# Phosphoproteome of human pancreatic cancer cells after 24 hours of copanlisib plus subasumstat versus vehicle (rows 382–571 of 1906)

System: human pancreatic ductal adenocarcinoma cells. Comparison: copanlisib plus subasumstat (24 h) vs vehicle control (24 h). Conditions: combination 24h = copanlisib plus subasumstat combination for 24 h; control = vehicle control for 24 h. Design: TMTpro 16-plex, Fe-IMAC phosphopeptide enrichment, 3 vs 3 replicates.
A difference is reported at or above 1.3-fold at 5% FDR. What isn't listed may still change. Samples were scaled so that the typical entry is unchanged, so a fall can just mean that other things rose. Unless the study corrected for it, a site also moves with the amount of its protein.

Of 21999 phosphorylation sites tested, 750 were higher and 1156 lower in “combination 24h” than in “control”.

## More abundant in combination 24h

| Gene name | Site | Accession | Protein | Fold change | Same direction in |
| --- | --- | --- | --- | --- | --- |
| ZC3H6 | S1158 | P61129 | Zinc finger CCCH domain-containing protein 6 | 2.2x | 2/2 |
| CROCC | S1460 | Q5TZA2 | Rootletin | 2.2x | 3/3 |
| SERINC1 | S364 | Q9NRX5 | Serine incorporator 1 | 2.2x | 3/3 |
| PABPC1 | T319 | P11940 | Polyadenylate-binding protein 1 | 2.2x | 3/3 |
| TP53BP1 | T321 | Q12888 | TP53-binding protein 1 | 2.2x | 3/3 |
| RBM15 | S781 | Q96T37 | RNA-binding protein 15 | 2.2x | 3/3 |
| TUBB4B | S338 | P68371 | Tubulin beta-4B chain | 2.2x | 3/3 |
| KRT8 | S243 | P05787 | Keratin, type II cytoskeletal 8 | 2.2x | 3/3 |
| PRKRA | S167 | O75569 | Interferon-inducible double-stranded RNA-dependent protein kinase activator A | 2.2x | 2/2 |
| LARP4B | S244 | Q92615 | La-related protein 4B | 2.2x | 3/3 |
| TUBB | S48 | P07437 | Tubulin beta chain | 2.2x | 3/3 |
| LEMD2 | S166 | Q8NC56 | LEM domain-containing protein 2 | 2.2x | 3/3 |
| CBX6 | S143 | O95503 | Chromobox protein homolog 6 | 2.2x | 3/3 |
| TP53BP1 | S674 | Q12888 | TP53-binding protein 1 | 2.1x | 2/2 |
| RANBP2 | S86 | P49792 | E3 SUMO-protein ligase RanBP2 | 2.1x | 2/2 |
| KRT8 | S410 | P05787 | Keratin, type II cytoskeletal 8 | 2.1x | 3/3 |
| ZNF641 | S426 | Q96N77 | Zinc finger protein 641 | 2.1x | 3/3 |
| ZC3H4 | S92 and/or S94 | Q9UPT8 | Zinc finger CCCH domain-containing protein 4 | 2.1x | 2/2 |
| PRKDC | S694 | P78527 | DNA-dependent protein kinase catalytic subunit | 2.1x | 3/3 |
| ZNF655 | S254 | Q8N720 | Zinc finger protein 655 | 2.1x | 3/3 |
| MED13L | S1067 | Q71F56 | Mediator of RNA polymerase II transcription subunit 13-like | 2.1x | 3/3 |
| CEP164 | S407 | Q9UPV0 | Centrosomal protein of 164 kDa | 2.1x | 3/3 |
| TP53BP1 | S280 | Q12888 | TP53-binding protein 1 | 2.1x | 3/3 |
| KRT8 | S475 | P05787 | Keratin, type II cytoskeletal 8 | 2.1x | 3/3 |
| PLEC | S4430 | Q15149 | Plectin | 2.1x | 3/3 |
| MSANTD4 | S152 | Q8NCY6 | Myb/SANT-like DNA-binding domain-containing protein 4 | 2.1x | 3/3 |
| NONO | S212 | Q15233 | Non-POU domain-containing octamer-binding protein | 2.1x | 3/3 |
| SLC15A4 | S298 | Q8N697 | Solute carrier family 15 member 4 | 2.1x | 3/3 |
| MLPH | S252 | Q9BV36 | Melanophilin | 2.1x | 3/3 |
| AKAP13 | T1930 | Q12802 | A-kinase anchor protein 13 | 2.1x | 2/2 |
| CHD4 | S1544 | Q14839 | Chromodomain-helicase-DNA-binding protein 4 | 2.1x | 3/3 |
| DLAT | S358 | P10515 | Dihydrolipoyllysine-residue acetyltransferase component of pyruvate dehydrogenase complex, mitochondrial | 2.1x | 3/3 |
| SLC20A1 | S335 | Q8WUM9 | Sodium-dependent phosphate transporter 1 | 2.1x | 3/3 |
| SLC20A1 | S267 | Q8WUM9 | Sodium-dependent phosphate transporter 1 | 2.1x | 3/3 |
| LMNA | S652 | P02545 | Prelamin-A/C | 2.1x | 3/3 |
| TMPO | T160 | P42167 | Lamina-associated polypeptide 2, isoforms beta/gamma | 2.1x | 3/3 |
| ZBTB38 | S130 | Q8NAP3 | Zinc finger and BTB domain-containing protein 38 | 2.1x | 3/3 |
| RHBDF2 | S385 | Q6PJF5 | Inactive rhomboid protein 2 | 2.1x | 3/3 |
| HNRNPA2B1 | S236 | P22626 | Heterogeneous nuclear ribonucleoproteins A2/B1 | 2.1x | 3/3 |
| PCDHGC3 | S780 | Q9UN70 | Protocadherin gamma-C3 | 2.1x | 3/3 |
| DHFR | S168 | P00374 | Dihydrofolate reductase | 2.1x | 3/3 |
| RAB27B | S203 | O00194 | Ras-related protein Rab-27B | 2.1x | 3/3 |
| ITPR3 | S2670 | Q14573 | Inositol 1,4,5-trisphosphate-gated calcium channel ITPR3 | 2.1x | 3/3 |
| RIF1 | S1046 | Q5UIP0 | Telomere-associated protein RIF1 | 2.1x | 3/3 |
| LMO7 | S276 | Q8WWI1 | LIM domain only protein 7 | 2.1x | 3/3 |
| KDM2B | S483 | Q8NHM5 | Lysine-specific demethylase 2B | 2.1x | 3/3 |
| PBXIP1 | S147 | Q96AQ6 | Pre-B-cell leukemia transcription factor-interacting protein 1 | 2.1x | 3/3 |
| LRBA | S2496 | P50851 | Lipopolysaccharide-responsive and beige-like anchor protein | 2.1x | 2/2 |
| TRAK1 | T714 | Q9UPV9 | Trafficking kinesin-binding protein 1 | 2.1x | 3/3 |
| SCAMP1 | S112 | O15126 | Secretory carrier-associated membrane protein 1 | 2.1x | 3/3 |
| IRF2BP1 | S125 | Q8IU81 | Interferon regulatory factor 2-binding protein 1 | 2.1x | 3/3 |
| RPS20 | S93 | P60866 | Small ribosomal subunit protein uS10 | 2.1x | 3/3 |
| ISOC2 | S202 | Q96AB3 | Isochorismatase domain-containing protein 2 | 2.1x | 3/3 |
| COX4I1 | S26 | P13073 | Cytochrome c oxidase subunit 4 isoform 1, mitochondrial | 2.1x | 3/3 |
| CBX6 | S276 | O95503 | Chromobox protein homolog 6 | 2.1x | 2/2 |
| PBXIP1 | S148 | Q96AQ6 | Pre-B-cell leukemia transcription factor-interacting protein 1 | 2.1x | 3/3 |
| CHD2 | S1091 | O14647 | Chromodomain-helicase-DNA-binding protein 2 | 2.1x | 3/3 |
| PBXIP1 | S469 | Q96AQ6 | Pre-B-cell leukemia transcription factor-interacting protein 1 | 2.1x | 3/3 |
| PBXIP1 | S146 | Q96AQ6 | Pre-B-cell leukemia transcription factor-interacting protein 1 | 2.1x | 3/3 |
| PDXDC1 | S424 | Q6P996 | Pyridoxal-dependent decarboxylase domain-containing protein 1 | 2.1x | 2/2 |
| PAM | S946 | P19021 | Peptidyl-glycine alpha-amidating monooxygenase | 2.1x | 3/3 |
| STK17A | S20 | Q9UEE5 | Serine/threonine-protein kinase 17A | 2.1x | 3/3 |
| NBN | T337 | O60934 | Nibrin | 2.1x | 3/3 |
| AIFM1 | T105 | O95831 | Apoptosis-inducing factor 1, mitochondrial | 2.1x | 3/3 |
| RBM14 | S272 | Q96PK6 | RNA-binding protein 14 | 2.1x | 3/3 |
| SPDYE2 | S133 | Q495Y8 | Speedy protein E2 | 2.1x | 3/3 |
| SNX19 | S695 | Q92543 | Sorting nexin-19 | 2.1x | 3/3 |
| LMO7 | S246 | Q8WWI1 | LIM domain only protein 7 | 2.1x | 3/3 |
| CALM3 | S82 | P0DP25 | Calmodulin-3 | 2.1x | 3/3 |
| MLPH | S231 | Q9BV36 | Melanophilin | 2x | 3/3 |
| BCL7C | S97 and/or S100 | Q8WUZ0 | B-cell CLL/lymphoma 7 protein family member C | 2x | 2/2 |
| ITGA3 | T1048 | P26006 | Integrin alpha-3 | 2x | 3/3 |
| RIPK4 | S438 | P57078 | Receptor-interacting serine/threonine-protein kinase 4 | 2x | 3/3 |
| UBAP2L | S356 | Q14157 | Ubiquitin-associated protein 2-like | 2x | 3/3 |
| ALDH7A1 | S379 | P49419 | Alpha-aminoadipic semialdehyde dehydrogenase | 2x | 3/3 |
| PRKDC | S503 | P78527 | DNA-dependent protein kinase catalytic subunit | 2x | 3/3 |
| YEATS2 | S166 | Q9ULM3 | YEATS domain-containing protein 2 | 2x | 3/3 |
| SYTL3 | T233 | Q4VX76 | Synaptotagmin-like protein 3 | 2x | 2/2 |
| HNRNPA2B1 | S198 | P22626 | Heterogeneous nuclear ribonucleoproteins A2/B1 | 2x | 3/3 |
| UBA5 | S358 | Q9GZZ9 | Ubiquitin-like modifier-activating enzyme 5 | 2x | 3/3 |
| CEP68 | S349 | Q76N32 | Centrosomal protein of 68 kDa | 2x | 3/3 |
| RANBP2 | S2241 | P49792 | E3 SUMO-protein ligase RanBP2 | 2x | 2/2 |
| ZNF362 | S410 | Q5T0B9 | Zinc finger protein 362 | 2x | 3/3 |
| KAT14 | T289 | Q9H8E8 | Cysteine-rich protein 2-binding protein | 2x | 3/3 |
| JUN | S63 | P05412 | Transcription factor Jun | 2x | 3/3 |
| GGT7 | S83 | Q9UJ14 | Glutathione hydrolase 7 | 2x | 2/2 |
| KRT8 | S280 | P05787 | Keratin, type II cytoskeletal 8 | 2x | 3/3 |
| TP53BP1 | S993 | Q12888 | TP53-binding protein 1 | 2x | 3/3 |
| SRRM2 | S268 | Q9UQ35 | Serine/arginine repetitive matrix protein 2 | 2x | 3/3 |
| SRRM2 | S271 | Q9UQ35 | Serine/arginine repetitive matrix protein 2 | 2x | 3/3 |
| SPTBN1 | S2358 | Q01082 | Spectrin beta chain, non-erythrocytic 1 | 2x | 3/3 |
| MLPH | T228 | Q9BV36 | Melanophilin | 2x | 3/3 |
| SNAP23 | S20 | O00161 | Synaptosomal-associated protein 23 | 2x | 3/3 |
| TCEAL3 | S65 | Q969E4 | Transcription elongation factor A protein-like 3 | 2x | 3/3 |
| KRT18 | S15 | P05783 | Keratin, type I cytoskeletal 18 | 2x | 3/3 |

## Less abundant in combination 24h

| Gene | Site | Accession | Protein name | Fold change | Same direction in |
| --- | --- | --- | --- | --- | --- |
| LRWD1 | S243 | Q9UFC0 | Leucine-rich repeat and WD repeat-containing protein 1 | 2.5x | 3/3 |
| DNTTIP2 | S563 | Q5QJE6 | Deoxynucleotidyltransferase terminal-interacting protein 2 | 2.5x | 3/3 |
| MIS18BP1 | S541 | Q6P0N0 | Mis18-binding protein 1 | 2.5x | 3/3 |
| EHMT2 | S350 | Q96KQ7 | Histone-lysine N-methyltransferase EHMT2 | 2.5x | 3/3 |
| PHIP | S692 | Q8WWQ0 | PH-interacting protein | 2.5x | 3/3 |
| BLM | S422 | P54132 | Bloom syndrome protein | 2.5x | 3/3 |
| WDR43 | S431 | Q15061 | WD repeat-containing protein 43 | 2.5x | 3/3 |
| NOP58 | S483 | Q9Y2X3 | Nucleolar protein 58 | 2.4x | 3/3 |
| BRD7 | S289 | Q9NPI1 | Bromodomain-containing protein 7 | 2.4x | 3/3 |
| MIS18BP1 | T149 | Q6P0N0 | Mis18-binding protein 1 | 2.4x | 3/3 |
| SLC41A3 | S45 | Q96GZ6 | Solute carrier family 41 member 3 | 2.4x | 3/3 |
| MKI67 | T1869 | P46013 | Proliferation marker protein Ki-67 | 2.4x | 3/3 |
| MIS18BP1 | T653 | Q6P0N0 | Mis18-binding protein 1 | 2.4x | 3/3 |
| CLCC1 | S509 | Q96S66 | Chloride channel CLIC-like protein 1 | 2.4x | 3/3 |
| MORC3 | S805 | Q14149 | MORC family CW-type zinc finger protein 3 | 2.4x | 3/3 |
| PRPF3 | S133 | O43395 | U4/U6 small nuclear ribonucleoprotein Prp3 | 2.4x | 3/3 |
| COIL | T456 | P38432 | Coilin | 2.4x | 3/3 |
| DLG1 | S158 | Q12959 | Disks large homolog 1 | 2.4x | 3/3 |
| BCLAF1 | S757 | Q9NYF8 | Bcl-2-associated transcription factor 1 | 2.4x | 3/3 |
| BUB1B | S670 | O60566 | Mitotic checkpoint serine/threonine-protein kinase BUB1 beta | 2.4x | 3/3 |
| SPEN | T2421 | Q96T58 | Msx2-interacting protein | 2.4x | 3/3 |
| PTTG1 | S165 | O95997 | Securin | 2.4x | 3/3 |
| CEBPZ | T155 | Q03701 | CCAAT/enhancer-binding protein zeta | 2.4x | 3/3 |
| TTK | S436 | P33981 | Dual specificity protein kinase TTK | 2.4x | 3/3 |
| RANBP2 | S2280 | P49792 | E3 SUMO-protein ligase RanBP2 | 2.4x | 3/3 |
| CKAP4 | S17 | Q07065 | Cytoskeleton-associated protein 4 | 2.4x | 3/3 |
| CDCA7L | S261 | Q96GN5 | Cell division cycle-associated 7-like protein | 2.4x | 3/3 |
| MYBL2 | S421 | P10244 | Myb-related protein B | 2.4x | 3/3 |
| KNL1 | S1773 | Q8NG31 | Outer kinetochore KNL1 complex subunit KNL1 | 2.4x | 3/3 |
| CENPF | S3023 | P49454 | Centromere protein F | 2.4x | 3/3 |
| RIC1 | S1371 | Q4ADV7 | RAB6A-GEF complex partner protein 1 | 2.4x | 3/3 |
| GPRIN1 | S75 | Q7Z2K8 | G protein-regulated inducer of neurite outgrowth 1 | 2.4x | 3/3 |
| DYNC1H1 | T4369 | Q14204 | Cytoplasmic dynein 1 heavy chain 1 | 2.4x | 2/2 |
| CDCA7 | S190 | Q9BWT1 | Cell division cycle-associated protein 7 | 2.4x | 3/3 |
| CEP43 | T169 | O95684 | Centrosomal protein 43 | 2.4x | 3/3 |
| AHNAK | Y1469 | Q09666 | Neuroblast differentiation-associated protein AHNAK | 2.4x | 3/3 |
| TTC14 | S454 | Q96N46 | Tetratricopeptide repeat protein 14 | 2.4x | 3/3 |
| EHMT2 | S119 | Q96KQ7 | Histone-lysine N-methyltransferase EHMT2 | 2.4x | 3/3 |
| BARD1 | T299 | Q99728 | BRCA1-associated RING domain protein 1 | 2.4x | 3/3 |
| MKI67 | S2505 | P46013 | Proliferation marker protein Ki-67 | 2.4x | 3/3 |
| MYBBP1A | S1243 | Q9BQG0 | Myb-binding protein 1A | 2.4x | 3/3 |
| WNK1 | S31 | Q9H4A3 | Serine/threonine-protein kinase WNK1 | 2.4x | 2/2 |
| ERCC6L | S984 | Q2NKX8 | DNA excision repair protein ERCC-6-like | 2.4x | 3/3 |
| CCDC86 | S255 | Q9H6F5 | Coiled-coil domain-containing protein 86 | 2.4x | 3/3 |
| RAD18 | S99 | Q9NS91 | E3 ubiquitin-protein ligase RAD18 | 2.4x | 3/3 |
| MARCKSL1 | T14 | P49006 | MARCKS-related protein | 2.4x | 2/2 |
| CDC25B | S160 | P30305 | M-phase inducer phosphatase 2 | 2.4x | 3/3 |
| TPX2 | S125 | Q9ULW0 | Targeting protein for Xklp2 | 2.4x | 3/3 |
| RAI1 | T1136 | Q7Z5J4 | Retinoic acid-induced protein 1 | 2.4x | 3/3 |
| WWTR1 | S393 | Q9GZV5 | WW domain-containing transcription regulator protein 1 | 2.4x | 3/3 |
| DOT1L | T355 | Q8TEK3 | Histone-lysine N-methyltransferase, H3 lysine-79 specific | 2.4x | 3/3 |
| TOR1AIP2 | T193 | Q8NFQ8 | Torsin-1A-interacting protein 2 | 2.4x | 3/3 |
| CEP192 | S457 | Q8TEP8 | Centrosomal protein of 192 kDa | 2.4x | 3/3 |
| LRCH3 | S419 | Q96II8 | DISP complex protein LRCH3 | 2.4x | 3/3 |
| ZNF644 | S1189 | Q9H582 | Zinc finger protein 644 | 2.4x | 3/3 |
| KMT2A | S867 | Q03164 | Histone-lysine N-methyltransferase 2A | 2.4x | 3/3 |
| MICAL3 | S1371 | Q7RTP6 | [F-actin]-monooxygenase MICAL3 | 2.4x | 3/3 |
| ORC1 | S199 | Q13415 | Origin recognition complex subunit 1 | 2.4x | 3/3 |
| H2AX | S122 | P16104 | Histone H2AX | 2.4x | 3/3 |
| CEP43 | T170 | O95684 | Centrosomal protein 43 | 2.4x | 3/3 |
| PDS5A | T1208 | Q29RF7 | Sister chromatid cohesion protein PDS5 homolog A | 2.4x | 3/3 |
| MKI67 | S1414 | P46013 | Proliferation marker protein Ki-67 | 2.4x | 3/3 |
| RRM2 | T33 | P31350 | Ribonucleoside-diphosphate reductase subunit M2 | 2.4x | 3/3 |
| NSD2 | T115 | O96028 | Histone-lysine N-methyltransferase NSD2 | 2.4x | 3/3 |
| PRKDC | T2645 | P78527 | DNA-dependent protein kinase catalytic subunit | 2.3x | 3/3 |
| BCORL1 | S1476 | Q5H9F3 | BCL-6 corepressor-like protein 1 | 2.3x | 3/3 |
| NCBP3 | T413 | Q53F19 | Nuclear cap-binding protein subunit 3 | 2.3x | 3/3 |
| MGA | S376 | Q8IWI9 | MAX gene-associated protein | 2.3x | 3/3 |
| RIF1 | S2196 | Q5UIP0 | Telomere-associated protein RIF1 | 2.3x | 3/3 |
| RANBP2 | S1993 | P49792 | E3 SUMO-protein ligase RanBP2 | 2.3x | 3/3 |
| RSL1D1 | S392 | O76021 | Ribosomal L1 domain-containing protein 1 | 2.3x | 3/3 |
| MARCKSL1 | S22 | P49006 | MARCKS-related protein | 2.3x | 3/3 |
| PPRC1 | T1391 | Q5VV67 | Peroxisome proliferator-activated receptor gamma coactivator-related protein 1 | 2.3x | 3/3 |
| PHIP | S1500 | Q8WWQ0 | PH-interacting protein | 2.3x | 3/3 |
| CBY1 | S9 | Q9Y3M2 | Protein chibby homolog 1 | 2.3x | 3/3 |
| CPAP | S759 | Q9HC77 | Centrosomal P4.1-associated protein | 2.3x | 3/3 |
| POLR1G | S172 | O15446 | DNA-directed RNA polymerase I subunit RPA34 | 2.3x | 3/3 |
| TET2 | S1107 | Q6N021 | Methylcytosine dioxygenase TET2 | 2.3x | 3/3 |
| SKA3 | T265 | Q8IX90 | Spindle and kinetochore-associated protein 3 | 2.3x | 3/3 |
| RNF4 | S95 | P78317 | E3 ubiquitin-protein ligase RNF4 | 2.3x | 3/3 |
| RBBP5 | S525 | Q15291 | Retinoblastoma-binding protein 5 | 2.3x | 3/3 |
| NSD2 | S121 | O96028 | Histone-lysine N-methyltransferase NSD2 | 2.3x | 3/3 |
| NOP2 | S786 | P46087 | 28S rRNA (cytosine(4447)-C(5))-methyltransferase | 2.3x | 3/3 |
| SETD2 | T1870 | Q9BYW2 | Histone-lysine N-methyltransferase SETD2 | 2.3x | 3/3 |
| SRFBP1 | S349 | Q8NEF9 | Serum response factor-binding protein 1 | 2.3x | 2/2 |
| MCPH1 | S333 | Q8NEM0 | Microcephalin | 2.3x | 3/3 |
| MFAP1 | S432 | P55081 | Microfibrillar-associated protein 1 | 2.3x | 3/3 |
| EPB41L2 | Y623 | O43491 | Band 4.1-like protein 2 | 2.3x | 2/2 |
| RNF4 | S90 | P78317 | E3 ubiquitin-protein ligase RNF4 | 2.3x | 3/3 |
| MIS18BP1 | S110 | Q6P0N0 | Mis18-binding protein 1 | 2.3x | 3/3 |
| MYC | S21 | P01106 | Myc proto-oncogene protein | 2.3x | 3/3 |
| NOP2 | S732 | P46087 | 28S rRNA (cytosine(4447)-C(5))-methyltransferase | 2.3x | 3/3 |
| CLSPN | S703 | Q9HAW4 | Claspin | 2.3x | 3/3 |
| SIN3B | T262 | O75182 | Paired amphipathic helix protein Sin3b | 2.3x | 3/3 |
| NDEL1 | S231 | Q9GZM8 | Nuclear distribution protein nudE-like 1 | 2.3x | 3/3 |